== Tent4a, Terminal nucleotidyltransferase 4A, Mus musculus ==

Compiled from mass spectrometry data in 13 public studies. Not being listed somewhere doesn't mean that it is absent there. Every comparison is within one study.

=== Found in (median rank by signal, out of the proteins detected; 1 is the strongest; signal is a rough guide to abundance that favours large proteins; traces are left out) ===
  MII oocytes | no. 2900 of 5200 (2 studies, 2800 to 3000)
  late 1-cell embryo | no. 3000 of 5200 (2 studies, 2700 to 3400)
  embryonic fibroblasts | no. 6000 of 9000 (1 study)

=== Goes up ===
  Compound 27 Elovl1 inhibitor (5 days) vs vehicle, in cytoplasmic fraction of bone marrow cells from INR leukemic mice co-cultured with bone marrow endothelial cells: 1.6x (n=3)
  FOXK1 overexpression vs empty vector, both activated with CD3/CD28 for 24 h, in primary CD4+ T cells from mice transduced with a Foxk1 vector vs primary CD4+ T cells from mice transduced with an empty vector: 1.7x (n=4)
  LPS (24 h) vs untreated, in Kdm5b knockout cells, in immortalized adult-derived mouse microglial (IMG) cells: 1.6x (n=3)
  LPS vs untreated, in ROSA control knockout cells, in RAW264.7-Dox-Cas9 mouse macrophage cells with Cas9 induced by doxycycline: 1.7x (n=3)

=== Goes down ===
  Myc knockout vs control, in splenic follicular B cells from mice, sorted and activated in culture with anti-IgM and IL-4 for 24 h: 4.7x (n=3)
  DSS colitis day 80 vs healthy, in decellularized extracellular matrix of colon from mice: 2.9x (n=5)
  late 2-cell embryo vs late 1-cell embryo, in mouse oocytes and preimplantation embryos: quantified only in late 1-cell (n=3)

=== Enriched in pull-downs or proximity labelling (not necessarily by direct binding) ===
  PSD95-TurboID in stratum oriens vs control TurboID, in biotinylated proteins captured from hippocampal CA1 of mice: quantified only in Stratum oriens (n=4)

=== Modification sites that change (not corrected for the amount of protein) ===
  S552 phosphorylation (Q6PB75): quizartinib (24 h) vs untreated, in mouse Ba/F3 cells expressing FLT3-ITD with the insertion in the juxtamembrane domain: 1.9x lower (n=4)
  S552 phosphorylation (Q6PB75): HBSS starvation (1 h) vs fed DMEM, in ULK1-re-expressing cells, in ULK1/ULK2 double knockout mouse embryonic fibroblasts: 1.7x lower (n=5)
  S75 phosphorylation (Q6PB75): 32 °C vs 37 °C, both in 350 mOsm/l medium, in quiescent primary lung fibroblasts from mice, grown to confluence in culture: 1.3x higher (n=2)